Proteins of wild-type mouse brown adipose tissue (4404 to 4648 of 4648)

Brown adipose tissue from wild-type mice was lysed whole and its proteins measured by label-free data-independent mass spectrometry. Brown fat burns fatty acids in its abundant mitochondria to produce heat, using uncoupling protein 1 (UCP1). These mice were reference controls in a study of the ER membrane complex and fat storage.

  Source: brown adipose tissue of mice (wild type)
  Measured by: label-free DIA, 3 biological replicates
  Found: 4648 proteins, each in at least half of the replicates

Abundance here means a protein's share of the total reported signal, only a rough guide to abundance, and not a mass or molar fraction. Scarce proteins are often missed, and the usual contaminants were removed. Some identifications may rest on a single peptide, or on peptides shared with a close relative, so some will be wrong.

gene,accession,amount (ppm),detected_in
Mrc2,Q64449,2.2,3/3
Fas,P25446,2.2,2/3
Gltp,Q9JL62,2.2,2/3
Lsp1,P19973,2.2,3/3
Mib1,Q80SY4,2.2,2/3
Rbm15,Q0VBL3,2.2,3/3
Focad,A2AKG8,2.2,3/3
Prkg1,P0C605,2.2,3/3
Strbp/Ilf3,Q91WM1,2.2,3/3
Atp8a1,P70704,2.2,2/3
Pelo,Q80X73,2.2,2/3
Metap1d,Q9CPW9,2.2,3/3
Dynlt1,P51807,2.2,3/3
Cacna2d1,O08532,2.2,2/3
Relch,Q148V7,2.1,3/3
Wfs1,P56695,2.1,3/3
Plin2,P43883,2.1,2/3
Arid1a/Anxa1,A2BH40,2.1,3/3
Pde8a,O88502,2.1,3/3
Cd44,P15379,2.1,3/3
Igkv12-41,P01635,2.1,3/3
Klhl22,Q99JN2,2.1,3/3
Copz2,Q9JHH9,2.1,3/3
Mt1,P02802,2.1,3/3
Trappc6a,Q78XR0,2.1,3/3
Tmem129,Q8K304,2.1,2/3
Sema7a,Q9QUR8,2.1,3/3
Casp8,O89110,2.1,2/3
Selenow,P63300,2.1,3/3
Irak1,Q62406,2.1,3/3
Nudcd3,Q8R1N4,2.1,2/3
Rbm22,Q8BHS3,2.1,3/3
Frmd8,Q3UFK8,2.1,3/3
Asap1,Q9QWY8,2.1,3/3
Gtf2f1,Q3THK3,2,3/3
Bicd2,Q921C5,2,3/3
Helz2,E9QAM5,2,3/3
Dnajc10,Q9DC23,2,3/3
Fggy,A2AJL3,2,3/3
Tp53rkb,Q99PW4,2,3/3
Gap43,P06837,2,3/3
Tor3a,Q9ER38,2,3/3
Eif2d,Q61211,2,3/3
Map3k6,Q9WTR2,2,3/3
Pcif1,P59114,2,3/3
Dohh,Q99LN9,2,3/3
Agps,Q8C0I1,2,3/3
Foxk1,P42128,2,2/3
Tbc1d8b,A3KGB4,2,3/3
P2rx4,Q9JJX6,2,2/3
Slc43a2,Q8CGA3,2,3/3
Jtb,O88824,2,3/3
Emcn,Q9R0H2,2,3/3
Dnajc2,P54103,2,3/3
Gne,Q91WG8,2,3/3
Sil1,Q9EPK6,2,3/3
Mtmr1,Q9Z2C4,2,2/3
Plpp1,Q61469,1.9,3/3
Mprip,P97434,1.9,2/3
Washc2,Q6PGL7,1.9,2/3
Cpm,Q80V42,1.9,3/3
Hspa14,Q99M31,1.9,3/3
P01786,P01786,1.9,3/3
Dhfr,P00375,1.9,2/3
Rcsd1,Q3UZA1,1.9,3/3
Stx2,Q00262,1.9,3/3
Rabl3,Q9D4V7,1.9,3/3
Srp19,Q9D7A6,1.9,2/3
Ubap2,Q91VX2,1.9,3/3
Ighv1-61,P01749,1.9,3/3
Cwc27,Q3TKY6,1.9,3/3
Ifit2,Q64112,1.9,3/3
Papln,Q9EPX2,1.9,2/3
Cwc15,Q9JHS9,1.9,3/3
Ces2e/Ces2c,Q8BK48,1.9,2/3
Cox4i2,Q91W29,1.8,2/3
Fmod,P50608,1.8,3/3
Rpl22l1,Q9D7S7,1.8,2/3
Cpne9,Q1RLL3,1.8,2/3
Eml3,Q8VC03,1.8,3/3
Dcun1d3,Q8K0V2,1.8,3/3
Slc7a6os,Q7TPE5,1.8,3/3
Steep1,Q8VDP2,1.8,3/3
Cwc22,Q8C5N3,1.8,3/3
Polr2g,P62488,1.8,2/3
Anapc2,Q8BZQ7,1.8,3/3
Prkcd,P28867,1.8,2/3
Cps1,Q8C196,1.7,2/3
Mettl13,Q91YR5,1.7,3/3
Stambp,Q9CQ26,1.7,3/3
Mtmr6,Q8VE11,1.7,3/3
Nelfb,Q8C4Y3,1.7,3/3
Sptlc1,O35704,1.7,3/3
Clec2d/Clec2g,Q91V08,1.7,2/3
Dgke,Q9R1C6,1.7,2/3
Dnaaf10,Q8BGF3,1.7,3/3
Psmd10,Q9Z2X2,1.7,3/3
Sdf2l1,Q9ESP1,1.7,3/3
Arap3,Q8R5G7,1.7,2/3
Mbd3,Q9Z2D8,1.7,3/3
Atg4b,Q8BGE6,1.7,3/3
Mblac1,Q8BWY4,1.7,2/3
Myo19,Q5SV80,1.7,3/3
Tcf25,Q8R3L2,1.7,2/3
Mtmr2,Q9Z2D1,1.7,3/3
Trim32,Q8CH72,1.7,3/3
Rngtt,O55236,1.6,3/3
Nadsyn1,Q711T7,1.6,2/3
Bsdc1,Q80Y55,1.6,3/3
Rgl3,Q3UYI5,1.6,3/3
Nrbp1,Q99J45,1.6,3/3
Clip2,Q9Z0H8,1.6,2/3
Nfkb1,P25799,1.6,3/3
C9orf72,Q6DFW0,1.6,3/3
Habp4,Q9JKS5,1.6,3/3
Atrx,Q61687,1.6,2/3
Noct,O35710,1.6,3/3
Hdac3,O88895,1.5,3/3
Sbspon,Q3UPR9,1.5,2/3
Adcy4,Q91WF3,1.5,3/3
Cetn2,Q9R1K9,1.5,2/3
Dpp8,Q80YA7,1.5,2/3
Gemin5,Q8BX17,1.5,3/3
Grk4/Grk6/Grk5,O70291,1.5,2/3
Fblim1,Q71FD7,1.5,3/3
Ldlrap1,Q8C142,1.5,2/3
Wdr73,Q9CWR1,1.5,3/3
Rchy1,Q9CR50,1.5,3/3
Zc3h14,Q8BJ05,1.5,2/3
Wdr41,Q3UDP0,1.4,2/3
Ece1,Q4PZA2,1.4,2/3
Abitram,Q80ZQ9,1.4,3/3
Cbl,P22682,1.4,3/3
Srpk2,O54781,1.4,2/3
Trmt2a,Q8BNV1,1.4,3/3
Tgfbr3,O88393,1.4,2/3
Wdr6,Q99ME2,1.4,2/3
Ypel5,P62700,1.4,3/3
Saal1,Q9D2C2,1.4,2/3
Plxdc2,Q9DC11,1.4,3/3
Brap,Q99MP8,1.4,3/3
Tmcc3,Q8R310,1.4,2/3
Igkv6-17,P01633,1.4,2/3
Cpsf4,Q8BQZ5,1.4,3/3
P18528,P18528,1.4,3/3
Erg,P81270,1.4,2/3
Pip4k2a,O70172,1.4,3/3
Fgf2,P15655,1.4,3/3
Igfals,P70389,1.4,3/3
Clp1,Q99LI9,1.4,2/3
Stam2/Stam,O88811,1.3,2/3
Zc3h18,Q0P678,1.3,2/3
Tdrd3,Q91W18,1.3,3/3
Tyw5,A2RSX7,1.3,3/3
Galns,Q571E4,1.3,3/3
Tmem254,P0DN89,1.3,2/3
Gtf3c4,Q8BMQ2,1.3,3/3
Dhrsx,Q8VBZ0,1.3,3/3
Rbks,Q8R1Q9,1.3,3/3
Pcm1,Q9R0L6,1.3,2/3
Myl6b,Q8CI43,1.3,2/3
Pgpep1,Q9ESW8,1.3,2/3
Ptpn6,P29351,1.3,3/3
Mcm5,P49718,1.2,2/3
Chil3,O35744,1.2,2/3
Ear2,P97425,1.2,2/3
Neu1,O35657,1.2,2/3
P3h1,Q3V1T4,1.2,3/3
Cwf19l1,Q8CI33,1.2,2/3
Lgalsl,Q8VED9,1.2,2/3
Ntan1,Q64311,1.2,2/3
B3glct,Q8BHT6,1.2,2/3
Rnase4,Q9JJH1,1.2,3/3
Nfkb2,Q9WTK5,1.2,2/3
Kif3b,Q61771,1.2,3/3
Tm4sf1,Q64302,1.2,3/3
Emp2,O88662,1.1,2/3
Dtnbp1,Q91WZ8,1.1,2/3
Mfsd1,Q9DC37,1.1,2/3
Usp25,P57080,1.1,2/3
Camsap2,Q8C1B1,1.1,3/3
Ltbp3,Q61810,1.1,2/3
Mindy3,Q9CV28,1.1,2/3
Dus3l,Q91XI1,1.1,2/3
Cyp2f2,P33267,1.1,2/3
Enpp5,Q9EQG7,1.1,2/3
Hsd3b7,Q9EQC1,1.1,2/3
Parp4,E9PYK3,1.1,2/3
Dpysl5,Q9EQF6,1.1,3/3
Znf598,Q80YR4,1.1,2/3
Cpeb3,Q7TN99,1.1,3/3
Fam185a,Q7TPD2,1,3/3
Phaf1,Q922R1,1,2/3
Rab3ip,Q68EF0,1,2/3
Kpna2,P52293,1,2/3
Ppp1r11,Q8K1L5,1,2/3
Cog8,Q9JJA2,1,2/3
P01843,P01843,1,3/3
Ptpn12,P35831,0.99,2/3
Oasl1,Q8VI94,0.96,3/3
Svil,Q8K4L3,0.96,3/3
Nup37,Q9CWU9,0.95,2/3
Siglec1,Q62230,0.92,2/3
F9,P16294,0.91,3/3
Rps6ka4,Q9Z2B9,0.9,2/3
Cdc42ep4,Q9JM96,0.9,2/3
Mtmr14,Q8VEL2,0.89,2/3
Plek,Q9JHK5,0.86,2/3
Fcgr2,P08101,0.85,2/3
Kti12,Q9D1R2,0.85,2/3
Fcsk,Q7TMC8,0.82,2/3
Akap5,D3YVF0,0.81,2/3
Ebna1bp2,Q9D903,0.79,2/3
Creld2,Q9CYA0,0.77,2/3
Commd6,Q3V4B5,0.77,2/3
Jcad,Q5DTX6,0.76,2/3
Vmp1,Q99KU0,0.75,2/3
Ppp1r21,Q3TDD9,0.75,2/3
Mtmr9,Q9Z2D0,0.75,2/3
Aldob,Q91Y97,0.75,2/3
Ints9,Q8K114,0.73,2/3
Fastkd1,Q6DI86,0.71,2/3
Sirpa,P97797,0.7,2/3
Keap1,Q9Z2X8,0.7,3/3
P01796,P01796,0.7,2/3
Ints4,Q8CIM8,0.69,2/3
Baiap2,Q8BKX1,0.68,2/3
Yif1a,Q91XB7,0.68,2/3
Nelfa,Q8BG30,0.68,2/3
Ptgr1,Q91YR9,0.66,2/3
Camp,P51437,0.65,2/3
Serf2,P84102,0.65,2/3
Adam9,Q61072,0.62,2/3
Uvrag,Q8K245,0.62,2/3
Arhgap31,A6X8Z5,0.59,2/3
Ube2j1,Q9JJZ4,0.59,2/3
Exosc7,Q9D0M0,0.59,2/3
Evl,P70429,0.57,2/3
Scrn1,Q9CZC8,0.53,2/3
Slc35b2,Q91ZN5,0.5,2/3
Renbp,P82343,0.48,2/3
Alg14,Q9D081,0.47,2/3
Ints5,Q8CHT3,0.47,2/3
Itgb3,O54890,0.46,2/3
Znf48/Znf354c,Q3US17,0.41,2/3